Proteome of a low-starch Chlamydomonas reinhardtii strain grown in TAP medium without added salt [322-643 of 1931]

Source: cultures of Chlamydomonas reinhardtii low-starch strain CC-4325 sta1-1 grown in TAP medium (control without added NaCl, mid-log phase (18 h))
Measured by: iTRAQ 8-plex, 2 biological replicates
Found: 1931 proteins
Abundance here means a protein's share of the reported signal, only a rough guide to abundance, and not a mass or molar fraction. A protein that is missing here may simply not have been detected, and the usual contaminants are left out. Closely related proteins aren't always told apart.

RPS18 Small ribosomal subunit protein uS13: 830 ppm
CHLREDRAFT_184386 High mobility group protein: 820 ppm
RPL22 Ribosomal protein L22: 820 ppm
MME6 NADP-dependent malic enzyme: 820 ppm
TAL1 Transaldolase: 820 ppm
CCT1 T-complex protein 1, alpha subunit: 820 ppm
DPA1 LL-diaminopimelate aminotransferase: 820 ppm
CGL59 Uncharacterized protein: 810 ppm
RPS19 Ribosomal protein S19: 810 ppm
CYN37 Peptidyl-prolyl cis-trans isomerase, cyclophilin-type: 810 ppm
psbE Cytochrome b559 subunit alpha: 810 ppm
ARG7 Argininosuccinate lyase: 800 ppm
VFL2 Caltractin: 800 ppm
CHLREDRAFT_127873 EMP/nonaspanin domain family protein: 800 ppm
cabII-1 Chlorophyll a-b binding protein of LHCII type I, chloroplastic: 800 ppm
CHLREDRAFT_162449 Predicted protein: 790 ppm
RPS25 Ribosomal protein S25: 790 ppm
TSN1 Transcriptional coactivator-like protein: 790 ppm
atpE ATP synthase epsilon chain, chloroplastic: 780 ppm
PDS Chloroplast phytoene desaturase: 780 ppm
TAL2 Transaldolase: 780 ppm
GTS1 Gln-glu non-discriminatory tRNA synthetase: 780 ppm
nad-MDH Malate dehydrogenase: 780 ppm
psbA Photosystem II protein D1: 780 ppm
SNE5 NAD-dependent epimerase/dehydratase: 770 ppm
SECA1 Protein translocase subunit SecA: 770 ppm
AGS1 Argininosuccinate synthase: 770 ppm
RPT1 26S proteasome regulatory subunit: 770 ppm
CHLREDRAFT_182093 Rieske ferredoxin: 770 ppm
ALSS1 Acetolactate synthase, small subunit: 770 ppm
PRX4 Peroxiredoxin type II: 770 ppm
EIF5Ba Eukaryotic initiation factor: 770 ppm
CYC1 Cytochrome c: 760 ppm
RPS20 Ribosomal protein S20: 760 ppm
H4-I Histone H4: 760 ppm
CHLREDRAFT_146684 Putative uncharacterized protein: 760 ppm
SKP1 E3 ubiquitin ligase: 760 ppm
HemA Glutamyl-tRNA reductase: 750 ppm
GUA1 GMP synthetase: 750 ppm
Q84X68 Flagella membrane glycoprotein 1B: 750 ppm
MET16 Adenylylphosphosulfate reductase: 750 ppm
RPL36 60S ribosomal protein L36: 750 ppm
CRT2 Calreticulin: 750 ppm
RPS15a Ribosomal protein S15a: 740 ppm
CCT2 T-complex protein 1, beta subunit: 740 ppm
Lhcb3 Chlorophyll a-b binding protein of LHCII: 740 ppm
CHLREDRAFT_145156 Uncharacterized protein: 740 ppm
CCT7 T-complex protein, eta subunit: 740 ppm
CIS1 Citrate synthase: 740 ppm
RPB5 DNA-directed RNA polymerase II, 23 kDa polypeptide: 740 ppm
UROD1 Uroporphyrinogen decarboxylase: 740 ppm
MRPL29 Mitochondrial ribosomal protein L29: 740 ppm
A8J3L4 Peptidyl-prolyl cis-trans isomerase: 730 ppm
COPB2: 730 ppm
Ppx1 Protoporphyrinogen oxidase: 730 ppm
PRPS13 Plastid ribosomal protein S13: 730 ppm
CHLREDRAFT_187951 Uncharacterized protein: 730 ppm
RPS16 Ribosomal protein S16: 720 ppm
CHLREDRAFT_191820 DNA/RNA-binding protein Alba-like domain-containing protein: 720 ppm
CHLREDRAFT_133008 Acyl-coa-binding protein: 720 ppm
IDH2 Isocitrate dehydrogenase: 720 ppm
petC Cytochrome b6-f complex iron-sulfur subunit, chloroplastic: 720 ppm
CHLM Mg protoporphyrin IX S-adenosyl methionine O-methyl transferase: 710 ppm
CHLREDRAFT_142055 Predicted protein: 710 ppm
COPG1 Coatomer subunit gamma: 710 ppm
CAG2 Gamma carbonic anhydrase: 710 ppm
CHLREDRAFT_182801 Uncharacterized protein: 710 ppm
gp3 Cell wall glycoprotein GP3: 710 ppm
YPTC4 GTP-binding protein YPTC4: 710 ppm
CHLREDRAFT_186253 Predicted protein: 710 ppm
PRPL9 Plastid ribosomal protein L9: 710 ppm
DVR1 3,8-divinyl protochlorophyllide a 8-vinyl reductase: 710 ppm
POA5 Proteasome subunit alpha type: 710 ppm
PHC3 Cell wall protein pherophorin-C3: 710 ppm
BTA1 Betaine lipid synthase: 700 ppm
CHLREDRAFT_119290 Predicted protein: 700 ppm
ZDS1 Zeta-carotene desaturase: 700 ppm
SQD1 UDP-sulfoquinovose synthase: 700 ppm
CHLREDRAFT_190184 Predicted protein: 700 ppm
RPL8 Ribosomal protein L8: 700 ppm
CHLREDRAFT_194008 Predicted protein: 690 ppm
CPLD42 Membrane protein: 690 ppm
RPS2 Ribosomal protein S2: 690 ppm
CCT5 T-complex protein, epsilon subunit: 690 ppm
DRP1 Dynamin-related GTPase: 680 ppm
CCPR1 Cytochrome c peroxidase: 680 ppm
CHLREDRAFT_192081 Protein phosphatase 2C: 680 ppm
CHLREDRAFT_138215 EF-hand domain-containing protein: 680 ppm
ADK3 Adenylate kinase 3: 680 ppm
CHLREDRAFT_185022 Enoyl reductase (ER) domain-containing protein: 680 ppm
LCI9 Low-CO2-inducible protein: 680 ppm
COPB1 Coatomer subunit beta: 670 ppm
LMR1 Chitinase-related protein: 670 ppm
MGE1 GrpE protein homolog: 670 ppm
NADP-mdh NADP-Malate dehydrogenase: 670 ppm
EIF2Ab Eukaryotic initiation factor: 670 ppm
EIF3I Eukaryotic translation initiation factor 3 subunit I: 670 ppm
ASA8 Mitochondrial F1F0 ATP synthase associated 10.0 kDa protein: 660 ppm
Cpx1 Coproporphyrinogen III oxidase: 660 ppm
MDH2 Malate dehydrogenase: 660 ppm
CHLREDRAFT_94234 Predicted protein: 660 ppm
NDA2 Type-II calcium-dependent NADH dehydrogenase: 660 ppm
PYK4a Pyruvate kinase: 660 ppm
LhcII-1.3 Light-harvesting chlorophyll-a/b binding protein LhcII-1.3: 660 ppm
FKB12 Peptidyl-prolyl cis-trans isomerase: 650 ppm
RPS10 Ribosomal protein S10: 650 ppm
CHLREDRAFT_144604 Peptidase M20 dimerisation domain-containing protein: 650 ppm
EZY11 UDP-Glucose:protein transglucosylase: 650 ppm
EIF5Bd Eukaryotic initiation factor: 640 ppm
CHLREDRAFT_167270 Predicted protein: 640 ppm
CHLREDRAFT_191517 K Homology domain-containing protein: 640 ppm
CHLREDRAFT_131102 Predicted protein: 640 ppm
CGL63 Uncharacterized protein: 640 ppm
EIF5A Eukaryotic translation initiation factor 5A: 640 ppm
clpP ATP-dependent Clp protease proteolytic subunit: 640 ppm
CHLREDRAFT_142283 High mobility group protein: 640 ppm
GSK3 Glycogen synthase kinase 3: 640 ppm
HOP1 HSP70-HSP90 organizing protein: 640 ppm
PPD2 Pyruvate phosphate dikinase: 640 ppm
ycf78 Uncharacterized membrane protein ycf78: 640 ppm
Nab1 Nucleic acid binding protein: 640 ppm
LCI19 Gamma hydroxybutyrate dehydrogenase: 640 ppm
CHLREDRAFT_122688 Predicted protein: 630 ppm
PDH2 Pyruvate dehydrogenase E1 beta subunit: 630 ppm
RAN1 Ran-like small GTPase: 630 ppm
STA6 Glucose-1-phosphate adenylyltransferase: 630 ppm
ATPvC Vacuolar H+ ATPase V1 sector, subunit C: 630 ppm
IDS1 4-hydroxy-3-methylbut-2-enyl diphosphate reductase: 630 ppm
CHLREDRAFT_187761 N-ethylmaleimide sensitive fusion protein: 630 ppm
EIF4E Eukaryotic initiation factor: 630 ppm
GAS31 Cell wall protein pherophorin: 630 ppm
CHLREDRAFT_194003 Predicted protein: 630 ppm
BCC1 Acetyl-coa biotin carboxyl carrier: 630 ppm
CHLREDRAFT_190311 Uncharacterized protein: 630 ppm
CHLREDRAFT_196726 Phosphoribosylaminoimidazole carboxylase, eukaryotic-type: 620 ppm
GWD1 R1 protein, alpha-glucan water dikinase: 620 ppm
CHLREDRAFT_128430 Eukaryotic translation initiation factor 3 subunit L: 620 ppm
CHLREDRAFT_194856 5,10-methylenetetrahydrofolate dehydrogenase: 620 ppm
FAP280 Flagellar associated protein, transcriptional coactivator-like protein: 620 ppm
LEU1L Isopropylmalate dehydratase, large subunit: 620 ppm
CHLREDRAFT_122298 Predicted protein: 620 ppm
RPS24 40S ribosomal protein S24: 620 ppm
NUO6 NADH:ubiquinone oxidoreductase 51 kD subunit: 620 ppm
SNAPA1 Alpha-SNAP: 620 ppm
POA7 20S proteasome alpha subunit G: 620 ppm
A8JBC6 Pyruvate dehydrogenase E1 beta subunit: 620 ppm
VPS26 Subunit of retromer complex: 620 ppm
PKL1 Serine/threonine-protein phosphatase: 610 ppm
CHLREDRAFT_136266 Predicted protein: 610 ppm
BCA2 Branched-chain-amino-acid aminotransferase: 610 ppm
DLD2 Dihydrolipoamide dehydrogenase: 610 ppm
CHLREDRAFT_167562 Acylaminoacyl-peptidase: 610 ppm
FAP278 Flagellar associated protein, adenosine kinase-like protein: 610 ppm
RPN7 26S proteasome regulatory subunit: 610 ppm
CAH3 Carbonic anhydrase, alpha type: 610 ppm
PFD2 Molecular chaperone prefoldin, subunit 2: 610 ppm
REP27 Photosystem-II repair protein: 610 ppm
RPL12 Large ribosomal subunit protein uL11: 610 ppm
RPE1 Ribulose-phosphate 3-epimerase: 610 ppm
PHB2 Prohibitin: 610 ppm
CHLREDRAFT_131550 Protein phosphatase 2A regulatory subunit: 600 ppm
PYK2 Pyruvate kinase: 600 ppm
DNJ1 DnaJ-like protein: 600 ppm
RBD2 Rubredoxin: 600 ppm
CPN20 Chaperonin 20: 600 ppm
PP2A1 Serine/threonine-protein phosphatase 2A 55 kDa regulatory subunit B: 600 ppm
CHLREDRAFT_123427 RNA helicase, activating signal cointegrator 1: 600 ppm
POA4 Proteasome subunit alpha type: 600 ppm
PSAH Photosystem I reaction center subunit VI, chloroplastic: 600 ppm
CHLRE_15g635650v5 SAP domain-containing protein: 590 ppm
IDH3 Isocitrate dehydrogenase: 590 ppm
PRPL32 Plastid ribosomal protein L32: 590 ppm
Ppc1 Phosphoenolpyruvate carboxylase 1: 590 ppm
ISG-C4 Hydroxyproline-rich cell wall protein: 590 ppm
PRORS1 Organellar class II aminoacyl tRNA synthetase: 590 ppm
CHLREDRAFT_148922 Predicted protein: 590 ppm
FSD1 Superoxide dismutase: 590 ppm
NUO10 NADH:ubiquinone oxidoreductase subunit 10: 590 ppm
CHLREDRAFT_113915 Predicted protein: 590 ppm
PRMT2 Protein arginine N-methyltransferase: 580 ppm
RBCS2 Ribulose bisphosphate carboxylase small subunit, chloroplastic 2: 580 ppm
FKB16-3 Peptidyl-prolyl cis-trans isomerase: 580 ppm
NOP58 Nucleolar protein, component of C/D snoRNPs: 580 ppm
ARG9 Acetylornithine aminotransferase: 580 ppm
CHLREDRAFT_150094 Predicted protein: 580 ppm
LIP-36G1 Envelope protein: 580 ppm
CHLREDRAFT_154464 Predicted protein: 580 ppm
CCT3 T-complex protein 1 subunit gamma: 580 ppm
FKB62 Peptidyl-prolyl cis-trans isomerase, FKBP-type: 580 ppm
RPL35 Ribosomal protein L35: 580 ppm
RB38 38 kDa RNA-binding protein: 580 ppm
EIF3F Eukaryotic translation initiation factor 3 subunit F: 580 ppm
APK1 Adenylyl-sulfate kinase: 570 ppm
CHLREDRAFT_194222 Regulator of chromosome condensation: 570 ppm
PRPS15 30S ribosomal protein S15: 570 ppm
CHLREDRAFT_183538 Uncharacterized protein: 570 ppm
FAP204 Obg-like ATPase 1: 570 ppm
PSAK Photosystem I reaction center subunit psaK, chloroplastic: 560 ppm
CITRX Thioredoxin-related protein CITRX: 560 ppm
CTH1 Magnesium-protoporphyrin IX monomethyl ester [oxidative] cyclase 2, chloroplastic: 560 ppm
TIM Chloroplast triosephosphate isomerase: 560 ppm
EIF3G Eukaryotic translation initiation factor: 550 ppm
GTS2 Non-discriminatory gln-glu-trna synthetase: 550 ppm
CHLREDRAFT_137062 Ketoreductase domain-containing protein: 550 ppm
CPN11 Chaperonin 11: 550 ppm
PHC8 Cell wall protein pherophorin-C8: 550 ppm
RPL23a Ribosomal protein L23a: 550 ppm
HNR1 Heterogeneous nuclear ribonucleoprotein: 550 ppm
LhcI-5 Light-harvesting chlorophyll-a/b protein of photosystem I: 550 ppm
CHLREDRAFT_80907 Predicted protein: 550 ppm
CHLREDRAFT_116646 Predicted protein: 540 ppm
TATA TatA-like sec-independent protein translocator subunit: 540 ppm
CHLREDRAFT_135484 SNF2 superfamily protein: 540 ppm
CHLREDRAFT_165193 L-ascorbate peroxidase: 540 ppm
sfa SF-assemblin: 540 ppm
HTB38 Histone H2B: 540 ppm
SRP35 SR protein factor: 540 ppm
CHLREDRAFT_114298 CR051 protein: 540 ppm
RPL32 Ribosomal protein L32: 540 ppm
Fer1 Ferritin: 540 ppm
YPTC6 Ras-related protein YPTC6: 540 ppm
psaN Photosystem I reaction center subunit N, chloroplastic: 540 ppm
AST3 Aspartate aminotransferase: 540 ppm
PRP8 Splicing factor, component of the U5 snRNP and of the spliceosome: 530 ppm
TBA1 PsbA translation factor: 530 ppm
ANS1 Anthranilate synthase, alpha subunit: 530 ppm
NRX1 Nucleoredoxin 1: 530 ppm
PYR5 Uridine 5-monophosphate synthase: 530 ppm
CPN60B1 RuBisCO large subunit-binding protein subunit beta-1: 530 ppm
NUOB16 NADH:ubiquinone oxidoreductase B16.6 subunit: 530 ppm
RPL34 Ribosomal protein L34: 530 ppm
CHLREDRAFT_122124 Predicted protein: 530 ppm
PRPS16 Plastid ribosomal protein S16: 530 ppm
HXK1 Hexokinase: 530 ppm
CPLD18 Uncharacterized protein: 530 ppm
FAP23 Flagellar associated protein, cobalamin adenosyltransferase-like protein: 520 ppm
CHLREDRAFT_192147 Predicted protein: 520 ppm
MOT6 Predicted protein: 520 ppm
rpl23 Large ribosomal subunit protein uL23c: 520 ppm
CHLREDRAFT_183959 Uncharacterized protein: 520 ppm
POA3 Proteasome subunit alpha type: 520 ppm
CHLREDRAFT_136279 Predicted protein: 520 ppm
CHLREDRAFT_183139 Negatively light-regulated protein: 520 ppm
CHLREDRAFT_190852 Predicted protein: 520 ppm
CHLREDRAFT_106748 Predicted protein: 520 ppm
CYN20-2 Peptidyl-prolyl cis-trans isomerase: 520 ppm
CHLREDRAFT_205648 Regulator of chromosome condensation: 520 ppm
RPS7 Ribosomal protein S7: 510 ppm
CHLREDRAFT_119900 Predicted protein: 510 ppm
GMP1 GDP-D-mannose pyrophosphorylase: 510 ppm
CHLREDRAFT_196597 Carotenoid isomerase: 510 ppm
CHLREDRAFT_103457 Histone deacetylase: 510 ppm
CHLREDRAFT_175746 Esterase: 510 ppm
PRX3 Peroxiredoxin type II: 510 ppm
CHLREDRAFT_54374 Phosphoribosylformylglycinamidine cyclo-ligase: 510 ppm
GSTS2 Glutathione S-transferase: 510 ppm
NUOS4 NADH:ubiquinone oxidoreductase 18 kD-like subunit: 510 ppm
cabI-1 Light harvesting complex protein I-20: 510 ppm
RPN1 26S proteasome regulatory subunit: 510 ppm
RB47 Polyadenylate-binding protein: 510 ppm
CGL43 RNA binding protein: 500 ppm
OGD2 Dihydrolipoamide succinyltransferase, oxoglutarate dehydrogenase E2 component: 500 ppm
CLPP4 ATP-dependent Clp protease proteolytic subunit: 500 ppm
ANK29 Predicted protein: 500 ppm
CHLREDRAFT_188223 Predicted protein: 500 ppm
SBE3 Starch branching enzyme: 500 ppm
CHLREDRAFT_153076 Predicted protein: 500 ppm
psaC Photosystem I iron-sulfur center: 500 ppm
PRPL19 Plastid ribosomal protein L19: 500 ppm
ASK1 Aspartokinase: 500 ppm
RPL18 Ribosomal protein L18: 500 ppm
CHLREDRAFT_122887 Predicted protein: 490 ppm
PAT2 Phosphate acetyltransferase: 490 ppm
CPLD45 Uncharacterized protein: 490 ppm
ADCL1 Aminotransferase: 490 ppm
CHLREDRAFT_139628 ABC transporter domain-containing protein: 490 ppm
CHLREDRAFT_169633 Predicted protein: 490 ppm
CGL56 Predicted protein: 490 ppm
CHLREDRAFT_185398 Uncharacterized protein: 490 ppm
ISA3 Isoamylase, starch debranching enzyme: 490 ppm
CHLREDRAFT_192775 Predicted protein: 480 ppm
CYN28 Peptidyl-prolyl cis-trans isomerase, cyclophilin-type: 480 ppm
RBCS1 Ribulose bisphosphate carboxylase small subunit, chloroplastic 1: 480 ppm
CHLREDRAFT_136620 Predicted protein: 480 ppm
NDA3 Mitochondrial NADH dehydrogenase: 480 ppm
apx1 Ascorbate peroxidase: 480 ppm
CHLREDRAFT_163013 SCP2 domain-containing protein: 480 ppm
EIF3H Eukaryotic translation initiation factor 3 subunit H: 480 ppm
CHLREDRAFT_149642 Thylakoid lumenal 17.4 kDa protein: 480 ppm
NIFS1 Cysteine desulfurase: 470 ppm
CPN10 Chaperonin 10: 470 ppm
ppa2 Soluble inorganic pyrophosphatase 2: 470 ppm
ARL3 ADP-ribosylation factor-like protein 3: 470 ppm
CHLREDRAFT_146178 Predicted protein: 470 ppm
CHLREDRAFT_59969 Predicted protein: 470 ppm
Sabc Chloroplast ATP-binding protein: 470 ppm
CUL3 Cullin: 470 ppm
CHLREDRAFT_188584 Prefoldin subunit 6: 470 ppm
PRPS20 Plastid ribosomal protein S20: 470 ppm
MYO1 Myosin heavy chain, class XI: 460 ppm
SIR1 Ferredoxin-sulfite reductase: 460 ppm
GGPS Geranylgeranyl diphosphate synthase: 460 ppm
TRXH Thioredoxin H-type: 460 ppm
RPL30 Ribosomal protein L30: 460 ppm
SUFB Iron-sulfur cluster assembly protein: 460 ppm
SEC61A SEC61-alpha subunit of ER-translocon: 460 ppm
COX90 Cytochrome c oxidase subunit: 460 ppm
AST4 Aspartate aminotransferase: 460 ppm
CHLREDRAFT_155165 Uncharacterized protein: 460 ppm
CHLREDRAFT_157892 Uncharacterized protein: 460 ppm
CHLREDRAFT_139865 3-oxoacyl-[acyl-carrier-protein] reductase: 460 ppm
CHLREDRAFT_121167 Predicted protein: 450 ppm
CHLREDRAFT_139213 isoleucine--tRNA ligase: 450 ppm
MTT1 Mitochondrial transcription termination factor: 450 ppm
CHLREDRAFT_77047 Calcium-transporting ATPase, endoplasmic reticulum-type: 450 ppm
CHLREDRAFT_188222 CR008 protein: 450 ppm
CHLREDRAFT_136718 EMP/nonaspanin domain family protein: 450 ppm
SHKH1 Chorismate synthase: 450 ppm
EB1 Microtubule plus-end binding protein: 450 ppm
CHLREDRAFT_175363 Predicted protein: 450 ppm
PRPL24 Plastid ribosomal protein L24: 450 ppm
PFK2 Phosphofructokinase family protein: 450 ppm